MORC family CW-type zinc finger protein 3 (MORC3) in Homo sapiens (entries 1 to 229 of 459)

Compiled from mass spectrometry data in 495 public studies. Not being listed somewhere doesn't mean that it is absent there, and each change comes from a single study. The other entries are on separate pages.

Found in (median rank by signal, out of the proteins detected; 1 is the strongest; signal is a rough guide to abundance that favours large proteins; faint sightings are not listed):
- glioma stem cells — no. 610 of 7000 (3 studies, 300 to 4400)
- SET-2 cells — no. 830 of 5900 (1 study)
- OCI-Ly1 cells — no. 960 of 7900 (1 study)
- THP-1 macrophages (Homo sapiens with Vaccinia virus) — no. 930 of 7200 (1 study)
- KBM-7 cells — no. 960 of 7500 (1 study)
- RC-K8 cells — no. 1100 of 7800 (1 study)
- LGG275 astrocytoma cells — no. 960 of 5300 (1 study)
- UT-7 cells — no. 1100 of 5900 (1 study)
- THP-1 cells (Homo sapiens with Semliki Forest virus) — no. 1200 of 4900 (1 study)
- NALM-6 cells — no. 1500 of 8100 (1 study)
- JJN-3 cells — no. 1600 of 8400 (1 study)
- iPSC-derived dopaminergic neurons — no. 1700 of 8800 (1 study)
- TEX cells — no. 1500 of 6800 (1 study)
- Flp-In T-REx 293 cells — no. 1800 of 8300 (1 study)
- trophectoderm-like cells — no. 1800 of 8600 (1 study)
- fibroblasts (Homo sapiens with Murine respirovirus) — no. 1700 of 7300 (1 study)
- 451Lu cells — no. 1300 of 4000 (1 study)
- chronic lymphocytic leukemia cells — no. 1300 of 3800 (3 studies, 1100 to 1900)
- naive pluripotent stem cells — no. 1400 of 4300 (1 study)
- Mono-Mac-6 cells — no. 1600 of 6000 (1 study)
- HFFF-TERT fibroblasts (Homo sapiens with Vaccinia virus) — no. 1800 of 6900 (2 studies, 1700 to 2000)
- fibroblasts — no. 1900 of 7300 (3 studies, 1700 to 2200)
- AML blasts — no. 1700 of 5800 (2 studies)
- HFFF-TERT fibroblasts — no. 1800 of 6900 (2 studies, 1700 to 2000)
- peripheral blood AML blasts — no. 1700 of 5500 (1 study)
- naive T cells — no. 1700 of 5400 (1 study)
- LPS141 cells — no. 1800 of 6600 (1 study)
- HEL92.1.7 cells — no. 1800 of 5800 (1 study)
- urothelial cells (Homo sapiens with BK polyomavirus) — no. 2000 of 7500 (1 study)
- memory T cells — no. 1700 of 5500 (1 study)
- ovarian clear cell carcinoma cells — no. 1800 of 6100 (1 study)
- TIG-3 cells — no. 1900 of 6700 (1 study)
- giant cell tumor of bone cells — no. 2000 of 7000 (1 study)
- CD4+CCR6+ T cells — no. 1700 of 5000 (1 study)
- urothelial cells — no. 2000 of 7500 (1 study)
- iPSC-derived neural cells — no. 2200 of 8300 (1 study)
- SIG-M5 cells — no. 1800 of 5800 (1 study)
- 1BR3-hTERT cells — no. 2100 of 7400 (1 study)
- RKO cells — no. 2000 of 6500 (6 studies, 800 to 3000)
- MM6 cells — no. 1900 of 5900 (1 study)
- cancer cell lines — no. 2100 of 6900 (2 studies, 1600 to 2500)
- N/TERT-1 keratinocytes — no. 2000 of 6900 (1 study)
- NCI-H929 cells — no. 2300 of 8500 (1 study)
- OCI-AML3 cells — no. 1700 of 4500 (2 studies, 1000 to 2400)
- pleura — no. 1900 of 5500 (1 study)
- KM12C cells — no. 2200 of 6800 (1 study)
- Kasumi-1 cells — no. 1800 of 4500 (3 studies, 1300 to 2200)
- prostate tumor orthograft (Homo sapiens with Mus musculus) — no. 1500 of 3100 (1 study)
- Hs 578T cells — no. 2000 of 5500 (1 study)
- SCC13 cells — no. 1800 of 4400 (1 study)
- ML-2 cells — no. 2100 of 5800 (1 study)
- K029A cells — no. 2200 of 6600 (1 study)
- OCI-AML5 cells — no. 2100 of 5900 (1 study)
- CD34+ hematopoietic stem/progenitor cells — no. 2300 of 7000 (1 study)
- KYSE-270 cells — no. 2500 of 8300 (1 study)
- SK-MEL-2 cells — no. 2300 of 6600 (1 study)
- melanoma — no. 2400 of 7400 (2 studies, 1900 to 2900)
- SNU-C5 cells (Homo sapiens with Escherichia coli) — no. 2700 of 9100 (1 study)
- MEL202 R625G-DEG cells — no. 2500 of 7900 (1 study)
- HT-1080 cells — no. 2600 of 8500 (2 studies, 2400 to 2800)
- SK-MEL-28 cells — no. 3000 of 11000 (1 study)
- MEG-01 cells — no. 2500 of 7300 (2 studies, 2100 to 2900)
- NCI-H2030 cells — no. 2300 of 6200 (1 study)
- AML cells — no. 2200 of 5700 (3 studies, 610 to 2600)
- breast — no. 2400 of 6600 (2 studies, 1600 to 3100)
- H460 cells — no. 2400 of 6500 (1 study)
- ME-1 cells — no. 2200 of 5800 (1 study)
- MIA PaCa-2 cells — no. 2400 of 6500 (6 studies, 1200 to 3400)
- low-grade serous ovarian cancer cells — no. 1700 of 3400 (1 study)
- KG-1 cells — no. 2300 of 6000 (1 study)
- Ewing sarcoma xenograft tumors (Homo sapiens with Mus musculus) — no. 2200 of 5600 (1 study)
- peripheral blood leukemia cells — no. 2200 of 5600 (3 studies, 1700 to 2300)
- GAMG cells — no. 2500 of 7000 (2 studies, 2000 to 3000)
- SKM-1 cells — no. 2300 of 6000 (1 study)
- peripheral blood mononuclear cells — no. 2300 of 6100 (4 studies, 1600 to 4000)
- SNU-C5 cells — no. 2700 of 8000 (1 study)
- iPSC-derived microglia — no. 2500 of 6700 (2 studies, 1900 to 3100)
- NB4 cells — no. 2400 of 6000 (1 study)
- K562 cells — no. 2400 of 6100 (21 studies, middle half 1500 to 2700)
- PLB-985 cells — no. 2400 of 5900 (1 study)
- SeAx cells — no. 1800 of 3500 (1 study)
- skin tumor — no. 2500 of 6500 (1 study)
- HCCLM3 cells — no. 2400 of 5800 (1 study)
- T-ALL cells — no. 2700 of 7500 (1 study)
- U937 cells — no. 2300 of 5400 (6 studies, 1400 to 2600)
- mesangial cells — no. 2600 of 6800 (1 study)
- U1 cells (Homo sapiens with Human immunodeficiency virus 1) — no. 2500 of 6400 (1 study)
- HFFF-TERT fibroblasts (Homo sapiens with Human betaherpesvirus 5) — no. 2700 of 7000 (2 studies, 2600 to 2700)
- peripheral blood leukocytes — no. 2000 of 4100 (1 study)
- renal proximal tubular epithelial cells — no. 2800 of 7500 (1 study)
- HL-60 cells — no. 2400 of 5700 (3 studies, 1800 to 2800)
- PC-3 cells — no. 2700 of 6900 (5 studies, 800 to 4300)
- renal proximal tubular epithelial cells (Homo sapiens with BK polyomavirus) — no. 2800 of 7500 (1 study)
- SCaBER cells — no. 2400 of 5400 (1 study)
- KM12SM cells — no. 2700 of 6700 (1 study)
- KM12 cells — no. 2700 of 6700 (1 study)
- LM2 cells — no. 2800 of 7400 (1 study)
- D283 Med cells — no. 3200 of 9600 (1 study)
- monocytes — no. 2000 of 3900 (1 study)
- 3D bone model — no. 1900 of 3300 (1 study)
- OCI-AML2 cells — no. 2400 of 5200 (2 studies)
- bone marrow mesenchymal stem cells — no. 2800 of 7100 (1 study)
- MV4-11 cells — no. 2700 of 6700 (5 studies, 1400 to 4400)
- NB1 cells — no. 3000 of 8300 (2 studies, 1400 to 4700)
- SU.86.86 cells — no. 3000 of 7900 (1 study)
- EOL-1 cells — no. 2600 of 5900 (1 study)
- MDA-MB-231-LM2 cells — no. 2500 of 5600 (1 study)
- BT-20 cells — no. 3000 of 8100 (1 study)
- KG-1a cells — no. 2600 of 6000 (1 study)
- RT-112 cells — no. 1700 of 2600 (1 study)
- MDA-MB-468 cells — no. 2700 of 6200 (4 studies, 2300 to 2800)
- MOLM-13 cells — no. 3000 of 7600 (2 studies, 2100 to 3800)
- kidney tubular epithelial cells — no. 3300 of 9200 (1 study)
- NCI-H1568 cells — no. 2900 of 7200 (1 study)
- leukemic stem/progenitor cells — no. 3000 of 7800 (1 study)
- osteosarcoma cells — no. 2900 of 7100 (1 study)
- soleus muscle — no. 2600 of 5800 (1 study)
- MCF7 and T47D cells — no. 3000 of 7400 (1 study)
- acute myeloid leukemia cells — no. 2300 of 4300 (1 study)
- THP-1 macrophages — no. 2500 of 5200 (4 studies, 920 to 3700)
- SUM159PT cells — no. 2700 of 6000 (4 studies, 2500 to 3200)
- THP-1 cells — no. 2700 of 6100 (10 studies, middle half 2200 to 3400)
- HEL cells — no. 2600 of 5500 (1 study)
- ARPE-19 cells — no. 3200 of 8300 (1 study)
- OVCAR-8 cells — no. 2800 of 6600 (1 study)
- MCF-7 cells — no. 3000 of 7100 (12 studies, middle half 2200 to 4000)
- BJ-5ta cells — no. 2800 of 6400 (1 study)
- Ramos cells — no. 2900 of 6600 (1 study)
- cultured breast cell line — no. 3000 of 6900 (1 study)
- RS4;11 cells — no. 2700 of 5800 (1 study)
- CHME3 cells — no. 2200 of 3800 (1 study)
- MM.1S cells — no. 2900 of 6800 (5 studies, 1400 to 4100)
- vertebra bone marrow — no. 2600 of 5400 (1 study)
- DLD-1 cells — no. 3100 of 7800 (4 studies, 1600 to 5100)
- PL-21 cells — no. 2700 of 5700 (1 study)
- SNU-423 cells — no. 2900 of 6600 (1 study)
- induced neurons — no. 3200 of 7600 (3 studies, 2700 to 5300)
- OCI cells — no. 1900 of 2900 (1 study)
- luminal progenitor cells — no. 2800 of 5800 (1 study)
- CD34+ bone marrow cells — no. 2300 of 4100 (1 study)
- MDA-MB-231 cells — no. 2900 of 6500 (12 studies, middle half 2300 to 3700)
- osteoblasts — no. 3100 of 7100 (1 study)
- A549 cells (Homo sapiens with Influenza A virus) — no. 3400 of 8800 (2 studies, 2400 to 4500)
- bone marrow plasma cells — no. 2800 of 5900 (1 study)
- HCT116 cells — no. 3000 of 6700 (19 studies, middle half 2600 to 3500)
- 22Rv1 cells — no. 3000 of 6700 (3 studies, 1300 to 4000)
- medulloblastoma — no. 3200 of 7700 (2 studies, 2800 to 3700)
- intermediate monocytes — no. 2400 of 4100 (1 study)
- A431 cells — no. 3300 of 8000 (2 studies, 2600 to 4000)
- VCaP cells — no. 3000 of 6300 (2 studies, 2600 to 3300)
- BeWo b30 cells — no. 2200 of 3400 (1 study)
- RPMI-8226 cells — no. 3000 of 6200 (2 studies, 2300 to 3600)
- CD4+ T cells — no. 3300 of 7700 (2 studies, 2400 to 4300)
- HEK293 cells — no. 3200 of 7100 (28 studies, middle half 2600 to 3700)
- HaCaT cells — no. 3500 of 8400 (3 studies, 2300 to 5000)
- COR-L24 cells — no. 3500 of 8500 (1 study)
- T cells — no. 2700 of 5100 (3 studies, 2700 to 3100)
- SK-OV-3 cells — no. 2400 of 3900 (1 study)
- cancer-associated fibroblasts — no. 3100 of 6700 (2 studies, 2200 to 4100)
- 1321N1 cells — no. 4000 of 11000 (1 study)
- head and neck squamous cell carcinoma tumor — no. 3700 of 9200 (1 study)
- A673 cells — no. 3000 of 5900 (2 studies, 2700 to 3200)
- DU145 cells — no. 3000 of 6200 (2 studies, 2900 to 3200)
- LS180 cells — no. 4000 of 11000 (1 study)
- MD55A3 cells — no. 3400 of 7700 (1 study)
- SK-BR-3 cells — no. 2900 of 5700 (2 studies, 2600 to 3300)
- embryonic stem cells — no. 3500 of 8000 (4 studies, 2300 to 4200)
- mobilized peripheral blood CD34+ cells — no. 3600 of 8300 (1 study)
- LP-1 cells — no. 3500 of 8100 (1 study)
- HMC3 cells — no. 3500 of 8100 (2 studies, 2800 to 4300)
- H4 cells — no. 2800 of 5100 (1 study)
- organotypic epidermis — no. 3200 of 6700 (1 study)
- mesenchymal stem cells — no. 3300 of 7200 (2 studies, 2800 to 3800)
- OVCAR-3 cells — no. 3700 of 8700 (2 studies, 3200 to 4200)
- NCI-H292 cells — no. 3100 of 6000 (1 study)
- hematopoietic stem cells — no. 2400 of 3500 (1 study)
- SW480 cells — no. 3400 of 6900 (7 studies, 1600 to 4700)
- AC16 cells (Homo sapiens with Severe acute respiratory syndrome coronavirus 2) — no. 2700 of 4400 (1 study)
- colon cancer cells — no. 3200 of 6100 (1 study)
- SEM cells — no. 3600 of 8100 (1 study)
- HepG2 cells — no. 3600 of 7800 (12 studies, middle half 2900 to 4100)
- HEK293T cells — no. 3400 of 7000 (22 studies, middle half 2500 to 3800)
- medulloblastoma tumor — no. 3700 of 8300 (1 study)
- JeKo-1 cells — no. 3000 of 5500 (1 study)
- WM239A cells — no. 3500 of 7200 (1 study)
- Hep3B2.1-7 cells — no. 3300 of 6600 (1 study)
- T47D cells — no. 3300 of 6200 (2 studies, 2500 to 4100)
- cervical squamous cell carcinoma cells — no. 3300 of 6300 (1 study)
- synovial membrane — no. 3500 of 7000 (1 study)
- T-REx-293 cells — no. 3500 of 7100 (2 studies, 2100 to 5000)
- neurons — no. 3200 of 5800 (1 study)
- urothelial tumoroids — no. 2600 of 3800 (1 study)
- 2-cell embryo — no. 3300 of 6100 (1 study)
- blood neutrophils — no. 3000 of 5000 (1 study)
- iPSC-derived neuronal cells — no. 3700 of 7600 (1 study)
- iPSC-derived cardiomyocyte differentiation culture — no. 2800 of 4400 (1 study)
- MAST109 cells — no. 4000 of 8700 (1 study)
- iPSC-derived neurons — no. 3700 of 7500 (2 studies, 2700 to 4700)
- NT2-D1 cells — no. 3000 of 4800 (1 study)
- esophagus — no. 3300 of 5900 (2 studies, 2500 to 4000)
- U-87 MG cells — no. 3800 of 7900 (2 studies, 3200 to 4500)
- monocyte-derived macrophages — no. 3300 of 5800 (4 studies, 2100 to 3800)
- lymphoma cell lines — no. 4100 of 9100 (1 study)
- 143B cells — no. 2900 of 4500 (1 study)
- Caco-2 cells (Homo sapiens with Severe acute respiratory syndrome coronavirus 2) — no. 3000 of 4900 (1 study)
- iPSC-derived cardiomyocytes — no. 4500 of 11000 (1 study)
- foreskin fibroblasts — no. 4100 of 9000 (1 study)
- HEK293 Flp-In cells — no. 4000 of 8400 (1 study)
- A549 cells (Homo sapiens with Human adenovirus C serotype 5) — no. 3300 of 5600 (1 study)
- skull bone marrow — no. 2900 of 4300 (1 study)
- macrophages — no. 2700 of 3900 (1 study)
- A2780 cells — no. 3800 of 7600 (2 studies, 3400 to 4100)
- MelJuSo cells — no. 3600 of 6700 (1 study)
- SH-SY5Y cells — no. 4000 of 8400 (9 studies, middle half 3000 to 4300)
- Mast97 cells — no. 4100 of 8700 (1 study)
- limbal epithelial stem cells — no. 2800 of 4100 (1 study)
- colorectal tumor — no. 3900 of 8000 (2 studies, 1600 to 6300)
- articular chondrocytes — no. 3700 of 7200 (1 study)
- HFFF-TERT fibroblasts (Homo sapiens with human cytomegalovirus) — no. 3300 of 5800 (1 study)
- brain endothelial cells — no. 4100 of 8500 (1 study)
- pelvis — no. 3300 of 5400 (1 study)
- iPSC-derived macrophages — no. 3800 of 7200 (2 studies, 3400 to 4200)
- double-positive cells — no. 3400 of 5800 (1 study)
- prostate cancer cells — no. 4100 of 8400 (2 studies, 3000 to 5100)
- SaOS-2 cells — no. 3300 of 5400 (2 studies, 2500 to 4000)
- metastatic pancreatic ductal adenocarcinoma tumor — no. 3700 of 7000 (1 study)
- MOLT-4 cells — no. 3500 of 6100 (1 study)
- LNCaP cells — no. 3600 of 6600 (3 studies, 1500 to 5100)
- U2OS cells — no. 3900 of 7300 (4 studies, 2700 to 5700)